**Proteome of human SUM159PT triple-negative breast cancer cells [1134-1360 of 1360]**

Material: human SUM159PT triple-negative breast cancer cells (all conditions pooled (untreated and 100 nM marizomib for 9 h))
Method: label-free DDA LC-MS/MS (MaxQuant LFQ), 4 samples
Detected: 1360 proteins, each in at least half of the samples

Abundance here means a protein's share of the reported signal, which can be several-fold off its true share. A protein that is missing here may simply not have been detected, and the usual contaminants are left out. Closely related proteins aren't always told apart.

| gene | protein id | protein | share (ppm) | seen in |
| --- | --- | --- | --- | --- |
| BOP1 | Q14137 | Ribosome biogenesis protein BOP1 | 38 | 2/4 |
| DAP3 | P51398 | Small ribosomal subunit protein mS29 | 38 | 2/4 |
| VTA1 | Q9NP79 | Vacuolar protein sorting-associated protein VTA1 homolog | 38 | 2/4 |
| MRPL14 | Q6P1L8 | Large ribosomal subunit protein uL14m | 38 | 3/4 |
| PCK2 | Q16822 | Phosphoenolpyruvate carboxykinase [GTP], mitochondrial | 38 | 2/4 |
| BOLA2 | Q9H3K6 | BolA-like protein 2 | 38 | 3/4 |
| LEMD2 | Q8NC56 | LEM domain-containing protein 2 | 37 | 2/4 |
| ARPC5 | O15511 | Actin-related protein 2/3 complex subunit 5 | 37 | 2/4 |
| DNAJC9 | Q8WXX5 | DnaJ homolog subfamily C member 9 | 37 | 2/4 |
| MRPL15 | Q9P015 | Large ribosomal subunit protein uL15m | 37 | 2/4 |
| ACOT7 | O00154 | Cytosolic acyl coenzyme A thioester hydrolase | 37 | 2/4 |
| BCAT2 | O15382 | Branched-chain-amino-acid aminotransferase, mitochondrial | 36 | 3/4 |
| POMP | Q9Y244 | Proteasome maturation protein | 36 | 2/4 |
| P4HA2 | O15460 | Prolyl 4-hydroxylase subunit alpha-2 | 36 | 2/4 |
| NAPG | Q99747 | Gamma-soluble NSF attachment protein | 36 | 4/4 |
| NDUFB9 | Q9Y6M9 | NADH dehydrogenase [ubiquinone] 1 beta subcomplex subunit 9 | 36 | 2/4 |
| CAND1 | Q86VP6 | Cullin-associated NEDD8-dissociated protein 1 | 36 | 2/4 |
| HDGFL3 | Q9Y3E1 | Hepatoma-derived growth factor-related protein 3 | 36 | 2/4 |
| CHERP | Q8IWX8 | Calcium homeostasis endoplasmic reticulum protein | 36 | 3/4 |
| RPL29 | P47914 | Large ribosomal subunit protein eL29 | 36 | 3/4 |
| ERLIN2 | O94905 | Erlin-2 | 35 | 2/4 |
| RNH1 | P13489 | Ribonuclease inhibitor | 35 | 2/4 |
| TIMM44 | O43615 | Mitochondrial import inner membrane translocase subunit TIM44 | 35 | 2/4 |
| PPT1 | P50897 | Palmitoyl-protein thioesterase 1 | 35 | 2/4 |
| MYCBP | Q99417 | c-Myc-binding protein | 35 | 2/4 |
| QARS1 | P47897 | Glutamine--tRNA ligase | 35 | 2/4 |
| SMNDC1 | O75940 | Survival of motor neuron-related-splicing factor 30 | 34 | 2/4 |
| NMT1 | P30419 | Glycylpeptide N-tetradecanoyltransferase 1 | 34 | 2/4 |
| COX5B | P10606 | Cytochrome c oxidase subunit 5B, mitochondrial | 34 | 2/4 |
| TCERG1 | O14776 | Transcription elongation regulator 1 | 34 | 2/4 |
| PRKAR2A | P13861 | cAMP-dependent protein kinase type II-alpha regulatory subunit | 34 | 3/4 |
| CAPN2 | P17655 | Calpain-2 catalytic subunit | 34 | 2/4 |
| TMEM205 | Q6UW68 | Transmembrane protein 205 | 34 | 4/4 |
| SLC25A11 | Q02978 | Mitochondrial 2-oxoglutarate/malate carrier protein | 34 | 3/4 |
| SWAP70 | Q9UH65 | Switch-associated protein 70 | 33 | 3/4 |
| MCM6 | Q14566 | DNA replication licensing factor MCM6 | 33 | 2/4 |
| ACSL4 | O60488 | Long-chain-fatty-acid--CoA ligase 4 | 33 | 3/4 |
| SYNJ2BP | P57105 | Synaptojanin-2-binding protein | 33 | 2/4 |
| H1-10 | Q92522 | Histone H1.10 | 33 | 2/4 |
| GART | P22102 | Trifunctional purine biosynthetic protein adenosine-3 | 33 | 2/4 |
| EEF1E1 | O43324 | Eukaryotic translation elongation factor 1 epsilon-1 | 33 | 2/4 |
| ATP5F1D | P30049 | ATP synthase F(1) complex subunit delta, mitochondrial | 33 | 3/4 |
| USP14 | P54578 | Ubiquitin carboxyl-terminal hydrolase 14 | 33 | 2/4 |
| PVR | P15151 | Poliovirus receptor | 33 | 3/4 |
| PTRH2 | Q9Y3E5 | Peptidyl-tRNA hydrolase 2, mitochondrial | 33 | 2/4 |
| PPP2CA/PPP2CB | P67775 | Serine/threonine-protein phosphatase 2A catalytic subunit alpha isoform | 33 | 2/4 |
| PYGB | P11216 | Glycogen phosphorylase, brain form | 32 | 2/4 |
| TYMS | P04818 | Thymidylate synthase | 32 | 2/4 |
| SRPRA | P08240 | Signal recognition particle receptor subunit alpha | 32 | 2/4 |
| FYCO1 | Q9BQS8 | FYVE and coiled-coil domain-containing protein 1 | 32 | 2/4 |
| STT3A | P46977 | Dolichyl-diphosphooligosaccharide--protein glycosyltransferase subunit STT3A | 32 | 2/4 |
| RSL24D1 | Q9UHA3 | Probable ribosome biogenesis protein RLP24 | 32 | 2/4 |
| CAPN1 | P07384 | Calpain-1 catalytic subunit | 32 | 2/4 |
| IRF2BP2 | Q7Z5L9 | Interferon regulatory factor 2-binding protein 2 | 32 | 2/4 |
| PRKAR1A | P10644 | cAMP-dependent protein kinase type I-alpha regulatory subunit | 32 | 2/4 |
| EPB41L3 | Q9Y2J2 | Band 4.1-like protein 3 | 31 | 2/4 |
| RAC1 | P63000 | Ras-related C3 botulinum toxin substrate 1 | 31 | 2/4 |
| SYNPO | Q8N3V7 | Synaptopodin | 31 | 2/4 |
| POP1 | Q99575 | Ribonucleases P/MRP protein subunit POP1 | 31 | 2/4 |
| U2SURP | O15042 | U2 snRNP-associated SURP motif-containing protein | 31 | 3/4 |
| ITPR3 | Q14573 | Inositol 1,4,5-trisphosphate-gated calcium channel ITPR3 | 31 | 3/4 |
| ZC3H18 | Q86VM9 | Zinc finger CCCH domain-containing protein 18 | 31 | 3/4 |
| AHCTF1 | Q8WYP5 | Protein ELYS | 30 | 2/4 |
| NELFE | P18615 | Negative elongation factor E | 30 | 3/4 |
| MGST3 | O14880 | Glutathione S-transferase 3, mitochondrial | 30 | 2/4 |
| YWHAG | P61981 | 14-3-3 protein gamma | 30 | 2/4 |
| EXOSC3 | Q9NQT5 | Exosome complex component RRP40 | 30 | 2/4 |
| AKR1C2 | P52895 | Aldo-keto reductase family 1 member C2 | 30 | 2/4 |
| SRRT | Q9BXP5 | Serrate RNA effector molecule homolog | 30 | 2/4 |
| SERPINB6 | P35237 | Serpin B6 | 30 | 2/4 |
| TCEA1 | P23193 | Transcription elongation factor A protein 1 | 30 | 2/4 |
| RAD50 | Q92878 | DNA repair protein RAD50 | 29 | 2/4 |
| OTUB1 | Q96FW1 | Ubiquitin thioesterase OTUB1 | 29 | 2/4 |
| RRP8 | O43159 | Ribosomal RNA-processing protein 8 | 29 | 3/4 |
| PAGE5 | Q96GU1 | P antigen family member 5 | 29 | 2/4 |
| GMPS | P49915 | GMP synthase [glutamine-hydrolyzing] | 29 | 2/4 |
| MTPN | P58546 | Myotrophin | 29 | 2/4 |
| TST | Q16762 | Thiosulfate sulfurtransferase | 28 | 2/4 |
| STT3B | Q8TCJ2 | Dolichyl-diphosphooligosaccharide--protein glycosyltransferase subunit STT3B | 28 | 2/4 |
| SAE1 | Q9UBE0 | SUMO-activating enzyme subunit 1 | 28 | 3/4 |
| UBE2V2 | Q15819 | Ubiquitin-conjugating enzyme E2 variant 2 | 28 | 2/4 |
| DHX30 | Q7L2E3 | ATP-dependent RNA helicase DHX30 | 28 | 2/4 |
| HM13 | Q8TCT9 | Signal peptide peptidase | 28 | 2/4 |
| ZNF622 | Q969S3 | Cytoplasmic 60S subunit biogenesis factor ZNF622 | 28 | 2/4 |
| SLX9 | Q9NSI2 | Ribosome biogenesis protein SLX9 homolog | 28 | 2/4 |
| CLPTM1 | O96005 | Putative lipid scramblase CLPTM1 | 28 | 3/4 |
| GSTO1 | P78417 | Glutathione S-transferase omega-1 | 27 | 2/4 |
| DCAF13 | Q9NV06 | DDB1- and CUL4-associated factor 13 | 27 | 2/4 |
| INF2 | Q27J81 | Inverted formin-2 | 27 | 2/4 |
| RFTN1 | Q14699 | Raftlin | 27 | 2/4 |
| CCDC6 | Q16204 | Coiled-coil domain-containing protein 6 | 27 | 2/4 |
| TPM2 | P07951 | Tropomyosin beta chain | 27 | 3/4 |
| NUP98 | P52948 | Nuclear pore complex protein Nup98-Nup96 | 27 | 2/4 |
| MCM5 | P33992 | DNA replication licensing factor MCM5 | 27 | 2/4 |
| MCAM | P43121 | Cell surface glycoprotein MUC18 | 27 | 2/4 |
| COL6A2 | P12110 | Collagen alpha-2(VI) chain | 27 | 2/4 |
| CCAR1 | Q8IX12 | Cell division cycle and apoptosis regulator protein 1 | 26 | 2/4 |
| LEO1 | Q8WVC0 | RNA polymerase-associated protein LEO1 | 26 | 2/4 |
| KPNA4 | O00629 | Importin subunit alpha-3 | 26 | 2/4 |
| DPF2 | Q92785 | Zinc finger protein ubi-d4 | 26 | 2/4 |
| DCTN1 | Q14203 | Dynactin subunit 1 | 26 | 2/4 |
| YME1L1 | Q96TA2 | ATP-dependent zinc metalloprotease YME1L1 | 26 | 2/4 |
| LRRFIP1 | Q32MZ4 | Leucine-rich repeat flightless-interacting protein 1 | 26 | 3/4 |
| DDX23 | Q9BUQ8 | Probable ATP-dependent RNA helicase DDX23 | 26 | 2/4 |
| NOL10 | Q9BSC4 | Nucleolar protein 10 | 25 | 2/4 |
| STAT1 | P42224 | Signal transducer and activator of transcription 1-alpha/beta | 25 | 2/4 |
| NOP14 | P78316 | Nucleolar protein 14 | 25 | 2/4 |
| ILK | Q13418 | Scaffold protein ILK | 25 | 2/4 |
| HEXIM1 | O94992 | Protein HEXIM1 | 25 | 2/4 |
| TWF2 | Q6IBS0 | Twinfilin-2 | 25 | 2/4 |
| EIF4B | P23588 | Eukaryotic translation initiation factor 4B | 25 | 2/4 |
| NOC2L | Q9Y3T9 | Nucleolar complex protein 2 homolog | 25 | 2/4 |
| ARPC5L | Q9BPX5 | Actin-related protein 2/3 complex subunit 5-like protein | 25 | 2/4 |
| FIS1 | Q9Y3D6 | Mitochondrial fission 1 protein | 25 | 2/4 |
| HSPA4L | O95757 | Heat shock 70 kDa protein 4L | 25 | 2/4 |
| MAD1L1 | Q9Y6D9 | Mitotic spindle assembly checkpoint protein MAD1 | 25 | 2/4 |
| DYNC1I2 | Q13409 | Cytoplasmic dynein 1 intermediate chain 2 | 24 | 3/4 |
| PNP | P00491 | Purine nucleoside phosphorylase | 24 | 2/4 |
| FKBP8 | Q14318 | Peptidyl-prolyl cis-trans isomerase FKBP8 | 24 | 2/4 |
| ELOC | Q15369 | Elongin-C | 24 | 2/4 |
| CAD | P27708 | Multifunctional protein CAD | 24 | 2/4 |
| MIA3 | Q5JRA6 | Transport and Golgi organization protein 1 homolog | 24 | 2/4 |
| IKBKG | Q9Y6K9 | NF-kappa-B essential modulator | 24 | 2/4 |
| SNU13 | P55769 | NHP2-like protein 1 | 24 | 2/4 |
| JUP | P14923 | Junction plakoglobin | 24 | 2/4 |
| UTP20 | O75691 | Small subunit processome component 20 homolog | 23 | 2/4 |
| ATP6AP1 | Q15904 | V-type proton ATPase subunit S1 | 23 | 2/4 |
| ISY1 | Q9ULR0 | Pre-mRNA-splicing factor ISY1 homolog | 23 | 2/4 |
| UBE2N/UBE2NL | P61088 | Ubiquitin-conjugating enzyme E2 N | 23 | 2/4 |
| GNL2 | Q13823 | Nucleolar GTP-binding protein 2 | 23 | 2/4 |
| UGP2 | Q16851 | UTP--glucose-1-phosphate uridylyltransferase | 23 | 2/4 |
| COA6 | Q5JTJ3 | Cytochrome c oxidase assembly factor 6 homolog | 23 | 2/4 |
| SPTLC1 | O15269 | Serine palmitoyltransferase 1 | 23 | 2/4 |
| NUCKS1 | Q9H1E3 | Nuclear ubiquitous casein and cyclin-dependent kinase substrate 1 | 23 | 3/4 |
| MAT2B | Q9NZL9 | Methionine adenosyltransferase 2 subunit beta | 23 | 2/4 |
| ZC3H14 | Q6PJT7 | Zinc finger CCCH domain-containing protein 14 | 23 | 2/4 |
| DENR | O43583 | Density-regulated protein | 22 | 2/4 |
| PRKCA | P17252 | Protein kinase C alpha type | 22 | 2/4 |
| UBQLN2 | Q9UHD9 | Ubiquilin-2 | 22 | 2/4 |
| HK2 | P52789 | Hexokinase-2 | 22 | 2/4 |
| ADI1 | Q9BV57 | Acireductone dioxygenase | 22 | 2/4 |
| POLR2B | P30876 | DNA-directed RNA polymerase II subunit RPB2 | 22 | 2/4 |
| CLTA | P09496 | Clathrin light chain A | 22 | 2/4 |
| AKAP12 | Q02952 | A-kinase anchor protein 12 | 22 | 2/4 |
| ACP1 | P24666 | Low molecular weight phosphotyrosine protein phosphatase | 21 | 2/4 |
| NUDT9 | Q9BW91 | ADP-ribose pyrophosphatase, mitochondrial | 21 | 2/4 |
| GFPT1 | Q06210 | Glutamine--fructose-6-phosphate aminotransferase [isomerizing] 1 | 21 | 2/4 |
| FAM120A | Q9NZB2 | Constitutive coactivator of PPAR-gamma-like protein 1 | 21 | 2/4 |
| SCARB2 | Q14108 | Lysosome membrane protein 2 | 21 | 2/4 |
| ARF4 | P18085 | ADP-ribosylation factor 4 | 21 | 2/4 |
| CLNS1A | P54105 | Methylosome subunit pICln | 21 | 2/4 |
| TOM1 | O60784 | Target of Myb1 membrane trafficking protein | 21 | 2/4 |
| ECE1 | P42892 | Endothelin-converting enzyme 1 | 20 | 2/4 |
| GRB2 | P62993 | Growth factor receptor-bound protein 2 | 20 | 2/4 |
| ZCCHC8 | Q6NZY4 | Zinc finger CCHC domain-containing protein 8 | 20 | 2/4 |
| IKBIP | Q70UQ0 | Inhibitor of nuclear factor kappa-B kinase-interacting protein | 20 | 2/4 |
| EXOSC7 | Q15024 | Exosome complex component RRP42 | 20 | 3/4 |
| DNAJB6 | O75190 | DnaJ homolog subfamily B member 6 | 20 | 2/4 |
| NUP107 | P57740 | Nuclear pore complex protein Nup107 | 20 | 2/4 |
| MRPL11 | Q9Y3B7 | Large ribosomal subunit protein uL11m | 20 | 2/4 |
| MFAP1 | P55081 | Microfibrillar-associated protein 1 | 20 | 2/4 |
| GIGYF2 | Q6Y7W6 | GRB10-interacting GYF protein 2 | 20 | 2/4 |
| LYAR | Q9NX58 | Cell growth-regulating nucleolar protein | 20 | 4/4 |
| NAA10 | P41227 | N-alpha-acetyltransferase 10 | 20 | 2/4 |
| POLR1A | O95602 | DNA-directed RNA polymerase I subunit RPA1 | 20 | 2/4 |
| RHOG | P84095 | Rho-related GTP-binding protein RhoG | 20 | 2/4 |
| RAE1 | P78406 | mRNA export factor RAE1 | 20 | 2/4 |
| PRPF3 | O43395 | U4/U6 small nuclear ribonucleoprotein Prp3 | 19 | 2/4 |
| ABHD10 | Q9NUJ1 | Palmitoyl-protein thioesterase ABHD10, mitochondrial | 19 | 2/4 |
| CPD | O75976 | Carboxypeptidase D | 19 | 2/4 |
| MPG | P29372 | DNA-3-methyladenine glycosylase | 19 | 2/4 |
| EXOSC2 | Q13868 | Exosome complex component RRP4 | 19 | 3/4 |
| AFG3L2 | Q9Y4W6 | Mitochondrial inner membrane m-AAA protease component AFG3L2 | 19 | 2/4 |
| PAFAH1B3 | Q15102 | Platelet-activating factor acetylhydrolase IB subunit alpha1 | 19 | 3/4 |
| CISD2 | Q8N5K1 | CDGSH iron-sulfur domain-containing protein 2 | 19 | 2/4 |
| RBM10 | P98175 | RNA-binding protein 10 | 19 | 2/4 |
| HTRA2 | O43464 | Serine protease HTRA2, mitochondrial | 18 | 2/4 |
| PSAT1 | Q9Y617 | Phosphoserine aminotransferase | 18 | 2/4 |
| PSMB8 | P28062 | Proteasome subunit beta type-8 | 18 | 2/4 |
| ACBD3 | Q9H3P7 | Golgi resident protein GCP60 | 18 | 3/4 |
| PPP1R13L | Q8WUF5 | RelA-associated inhibitor | 18 | 2/4 |
| FAM98A | Q8NCA5 | Protein FAM98A | 17 | 2/4 |
| TGM2 | P21980 | Protein-glutamine gamma-glutamyltransferase 2 | 17 | 2/4 |
| MACF1 | Q9UPN3 | Microtubule-actin cross-linking factor 1, isoforms 1/2/3/4/5 | 17 | 2/4 |
| APEH | P13798 | Acylamino-acid-releasing enzyme | 17 | 2/4 |
| JUNB | P17275 | Transcription factor JunB | 17 | 2/4 |
| PAM16 | Q9Y3D7 | Mitochondrial import inner membrane translocase subunit TIM16 | 17 | 2/4 |
| RBM34 | P42696 | RNA-binding protein 34 | 16 | 2/4 |
| PGM1 | P36871 | Phosphoglucomutase-1 | 16 | 2/4 |
| FOSL1 | P15407 | Fos-related antigen 1 | 16 | 2/4 |
| TOR1AIP2 | Q8NFQ8 | Torsin-1A-interacting protein 2 | 16 | 3/4 |
| POLR2C | P19387 | DNA-directed RNA polymerase II subunit RPB3 | 16 | 2/4 |
| ALDH9A1 | P49189 | 4-trimethylaminobutyraldehyde dehydrogenase | 16 | 2/4 |
| CFDP1 | Q9UEE9 | Craniofacial development protein 1 | 16 | 2/4 |
| NCBP1 | Q09161 | Nuclear cap-binding protein subunit 1 | 16 | 2/4 |
| SUPT6H | Q7KZ85 | Transcription elongation factor SPT6 | 15 | 2/4 |
| DDX46 | Q7L014 | Probable ATP-dependent RNA helicase DDX46 | 15 | 2/4 |
| MXRA7 | P84157 | Matrix-remodeling-associated protein 7 | 15 | 2/4 |
| DPP3 | Q9NY33 | Dipeptidyl peptidase 3 | 15 | 2/4 |
| PRRC2A | P48634 | Protein PRRC2A | 15 | 2/4 |
| PTGFRN | Q9P2B2 | Prostaglandin F2 receptor negative regulator | 15 | 2/4 |
| PARVA | Q9NVD7 | Alpha-parvin | 14 | 2/4 |
| EPS15L1 | Q9UBC2 | Epidermal growth factor receptor substrate 15-like 1 | 14 | 2/4 |
| LIMCH1 | Q9UPQ0 | LIM and calponin homology domains-containing protein 1 | 13 | 2/4 |
| CDC42EP4 | Q9H3Q1 | Cdc42 effector protein 4 | 13 | 2/4 |
| MYO18A | Q92614 | Unconventional myosin-XVIIIa | 13 | 2/4 |
| CSDE1 | O75534 | Cold shock domain-containing protein E1 | 13 | 2/4 |
| MARCKSL1 | P49006 | MARCKS-related protein | 13 | 2/4 |
| KIF22 | Q14807 | Kinesin-like protein KIF22 | 13 | 2/4 |
| HMGB2 | P26583 | High mobility group protein B2 | 12 | 3/4 |
| DNM1L | O00429 | Dynamin-1-like protein | 12 | 2/4 |
| CPT2 | P23786 | Carnitine O-palmitoyltransferase 2, mitochondrial | 12 | 2/4 |
| ARPC2 | O15144 | Actin-related protein 2/3 complex subunit 2 | 11 | 2/4 |
| LSM14B | Q9BX40 | Protein LSM14 homolog B | 11 | 2/4 |
| ARL6IP4 | Q66PJ3 | ADP-ribosylation factor-like protein 6-interacting protein 4 | 11 | 2/4 |
| SEPTIN11/SEPTIN6 | Q9NVA2 | Septin-11 | 11 | 2/4 |
| ESF1 | Q9H501 | ESF1 homolog | 11 | 2/4 |
| EPB41L2 | O43491 | Band 4.1-like protein 2 | 11 | 2/4 |
| RSF1 | Q96T23 | Remodeling and spacing factor 1 | 10 | 2/4 |
| DHODH | Q02127 | Dihydroorotate dehydrogenase (quinone), mitochondrial | 10 | 2/4 |
| PXN | P49023 | Paxillin | 9.2 | 2/4 |
| GNAS | P63092 | Guanine nucleotide-binding protein G(s) subunit alpha isoforms short | 8.3 | 2/4 |
| SP1 | P08047 | Transcription factor Sp1 | 7.7 | 2/4 |
| CDKN2AIP | Q9NXV6 | CDKN2A-interacting protein | 6.7 | 2/4 |
| PPP2R5D | Q14738 | Serine/threonine-protein phosphatase 2A 56 kDa regulatory subunit delta isoform | 5.9 | 2/4 |
| DUS3L | Q96G46 | tRNA-dihydrouridine(47) synthase [NAD(P)(+)]-like | 3.8 | 2/4 |
| TRIR | Q9BQ61 | Telomerase RNA component interacting RNase | 1.9 | 2/4 |